Title: DUF1681 domain-containing protein (NECAP2), Gallus gallus [F1NN78]

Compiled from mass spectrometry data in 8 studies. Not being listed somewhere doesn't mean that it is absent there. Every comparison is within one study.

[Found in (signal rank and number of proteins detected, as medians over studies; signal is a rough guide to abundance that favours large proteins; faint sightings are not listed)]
DT40 cells [rank 1900 of 5100 (2 studies, 1700 to 2000)]
bursa of Fabricius (Gallus gallus with Reticuloendotheliosis virus) [rank 2300 of 5600 (1 study)]
liver [rank 2700 of 5300 (1 study)]
chondrogenic micromass culture [rank 3400 of 5900 (1 study)]
midbrain [rank 3500 of 5800 (1 study)]

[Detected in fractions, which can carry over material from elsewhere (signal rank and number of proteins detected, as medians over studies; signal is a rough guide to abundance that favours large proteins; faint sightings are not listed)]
DT40 cells, chromatin [rank 1600 of 5700 (1 study)]

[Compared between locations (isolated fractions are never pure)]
migrasomes (collagen) vs cell body, in Gallus gallus embryo cells: 1.5-fold lower (n=3)
migrasomes (trypsin) vs cell body, in Gallus gallus embryo cells: 2.1-fold lower (n=2)

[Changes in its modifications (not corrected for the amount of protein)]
T227 phosphorylation (F1NN78): cold storage at 16 °C for 1 day vs fresh, in chicken embryos (blastoderm): 2.3-fold higher (n=3)
T227 phosphorylation (F1NN78): diapause (cold storage at 16 °C for about a week) vs fresh, in chicken embryos (blastoderm): 1.9-fold higher (n=3)
T227 phosphorylation (F1NN78): 4 h incubation at 37.8 °C vs diapause, in chicken embryos (blastoderm): 2.5-fold lower (n=3)